Title: At4g24830 (Argininosuccinate synthase, chloroplastic) in Arabidopsis thaliana

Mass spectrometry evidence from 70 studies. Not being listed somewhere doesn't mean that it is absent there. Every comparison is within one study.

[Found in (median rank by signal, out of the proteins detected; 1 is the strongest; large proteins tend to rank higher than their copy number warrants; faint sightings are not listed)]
  cell suspension culture | #420 of 4800 (1 study)
  leaf epidermis (Arabidopsis thaliana with Fusarium graminearum) | #410 of 3600 (1 study)
  seedling | #480 of 3900 (20 studies, middle half 420 to 690)
  cultured cells | #460 of 3500 (3 studies, 280 to 460)
  root | #580 of 4800 (7 studies, 380 to 1900)
  leaf epidermis | #540 of 3700 (1 study)
  rosette | #580 of 2500 (5 studies, 440 to 830)
  shoot | #780 of 4400 (5 studies, 540 to 1100)
  whole plant | #820 of 4600 (5 studies, 330 to 1400)
  leaf | #610 of 2500 (15 studies, middle half 500 to 750)
  dry seed | #650 of 2800 (1 study)
  mature pollen | #750 of 3700 (1 study)
  seedling (Arabidopsis thaliana with Actinacidiphila bryophytorum) | #630 of 2400 (1 study)
  seedling (Arabidopsis thaliana with Actinacidiphila cocklensis) | #640 of 2400 (1 study)
  embryo | #590 of 1900 (1 study)
  seed | #690 of 1400 (3 studies, 450 to 1000)

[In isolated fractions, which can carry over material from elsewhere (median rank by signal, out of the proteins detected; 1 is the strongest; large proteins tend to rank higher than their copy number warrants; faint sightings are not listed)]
  leaf, ammonium sulfate fraction | #59 of 1300 (1 study)
  cell suspension culture, soluble fraction | #240 of 6000 (1 study)
  leaf, chloroplasts | #150 of 1400 (1 study)
  chloroplasts | #400 of 3700 (1 study)
  cotyledon, soluble fraction | #300 of 1800 (1 study)
  leaf, cell wall | #560 of 2300 (1 study)
  inflorescence, nuclei-enriched extract | #920 of 3200 (1 study)
  seed, monosomes | #1700 of 6300 (1 study)

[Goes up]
  48 h white light vs 0 h (etiolated), in whole seedlings of Arabidopsis thaliana Col-0 grown 3 days in the dark: 1.6x (n=3)
  72 h white light vs 0 h (etiolated), in whole seedlings of Arabidopsis thaliana Col-0 grown 3 days in the dark: 1.8x (n=3)
  96 h white light vs 0 h (etiolated), in whole seedlings of Arabidopsis thaliana Col-0 grown 3 days in the dark: 1.9x (n=3)
  carbon starvation vs control with carbon, in Arabidopsis thaliana Col-0 plants: 1.6x (n=4)

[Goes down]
  phosphate vs phosphate-starved, in Arabidopsis thaliana suspension cell cultures: 1.5x (n=4)
  72 h vs 48 h after imbibition, in seeds of Arabidopsis thaliana Col-0: 1.8x (n=3)

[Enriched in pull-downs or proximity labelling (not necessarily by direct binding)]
  NRL5-miniTurbo pull-down vs promoter-only YFP-miniTurbo, both on control plates, in miniTurbo proximity-labelling pull-downs from Arabidopsis thaliana seedlings: 2.3x (n=6)
  NRL5-miniTurbo pull-down vs promoter-only YFP-miniTurbo, both under low water potential, in miniTurbo proximity-labelling pull-downs from Arabidopsis thaliana seedlings: 2.4x (n=4)